# Dishevelled associated activator of morphogenesis 1 (Daam1), Rattus norvegicus

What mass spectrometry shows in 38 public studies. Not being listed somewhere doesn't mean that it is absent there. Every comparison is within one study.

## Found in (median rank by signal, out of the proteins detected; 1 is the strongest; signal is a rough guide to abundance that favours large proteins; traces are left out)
blood [#320 of 1400 (1 study)]
hippocampus [#1400 of 4800 (7 studies, 690 to 2900)]
frontal cortex [#1800 of 5800 (2 studies, 1400 to 2200)]
cerebellar white matter [#1700 of 4900 (1 study)]
heart [#2000 of 6500 (2 studies, 1500 to 2500)]
cultured neuronal cells [#2100 of 6300 (1 study)]
primitive heart tube [#2300 of 7100 (1 study)]
cerebellum molecular layer [#2000 of 5100 (1 study)]
lung [#2500 of 7600 (2 studies, 2300 to 2700)]
nucleus accumbens [#2300 of 5900 (2 studies, 1700 to 3000)]
left atrium [#2300 of 5600 (1 study)]
medial prefrontal cortex [#2100 of 4500 (1 study)]
cerebral cortex [#2000 of 3900 (1 study)]
spinal cord [#2600 of 6700 (2 studies, 2500 to 2700)]
cortical neurons [#2300 of 4700 (1 study)]
cardiomyocytes [#2500 of 5500 (1 study)]
right atrium [#2600 of 5700 (1 study)]
neurointermediate lobe of pituitary [#3300 of 7800 (1 study)]
left ventricle [#2800 of 5400 (1 study)]
neocortex [#2200 of 3300 (1 study)]
trigeminal ganglion [#2800 of 4800 (1 study)]
NR8383 cells [#3200 of 6000 (1 study)]
heart primordium [#3500 of 7200 (1 study)]
brain [#3200 of 6100 (2 studies, 2700 to 3700)]
kidney [#3600 of 7600 (2 studies, 3300 to 4000)]
liver [#3300 of 5900 (2 studies, 2200 to 4400)]
right ventricle [#3200 of 5300 (1 study)]
medial amygdala [#3000 of 4500 (1 study)]
INS-1E cells [#6900 of 10000 (1 study)]

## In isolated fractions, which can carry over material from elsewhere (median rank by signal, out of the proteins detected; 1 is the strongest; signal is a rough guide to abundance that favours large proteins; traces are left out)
L6 myoblasts, membranes [#99 of 6200 (1 study)]
frontal cortex, synaptosomes [#1000 of 6700 (1 study)]
hippocampus, synaptoneurosomes [#850 of 3800 (1 study)]

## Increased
rat INS-1E insulinoma cells; thapsigargin 200 nM (16 h) vs untreated: 4.5× (n=2)
rat INS-1E insulinoma cells; thapsigargin 200 nM (24 h) vs untreated: 5× (n=2)

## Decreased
membrane-enriched fraction of rat L6 myoblast cell line differentiated into myotubes; 3 days of differentiation vs undifferentiated myoblasts: 1.5× (n=3)
membrane-enriched fraction of rat L6 myoblast cell line differentiated into myotubes; 7-day myotubes vs undifferentiated myoblasts: 2.4× (n=3)
neonatal rat ventricular myocytes in culture; Tbx18 transduction vs GFP transduction: 1.3× (n=5)

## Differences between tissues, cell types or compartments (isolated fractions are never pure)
Rattus norvegicus INS-1E cells; nucleus vs total lysate: 2.9× higher (n=3)
Rattus norvegicus; lung vs kidney: 3.6× higher (n=4)

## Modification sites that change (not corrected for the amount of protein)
S916 phosphorylation (D4ABM3): differentiated rat L6 myotubes; hyperosmotic stress vs untreated: 2.1× lower (n=3)
S917 phosphorylation (D4ABM3): differentiated rat L6 myotubes; hyperosmotic stress vs untreated: 2.1× lower (n=3)